Title: Os02g0687900 protein (Os02g0687900) in Oryza sativa

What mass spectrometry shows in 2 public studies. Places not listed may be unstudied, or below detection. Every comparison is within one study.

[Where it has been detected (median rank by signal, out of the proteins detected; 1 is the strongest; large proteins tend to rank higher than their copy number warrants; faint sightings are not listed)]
• shoot (Oryza sativa with Rhizoctonia solani)	#1000 of 4300 (1 study)
• shoot	#1100 of 4300 (1 study)
• seedling	#2000 of 4200 (1 study)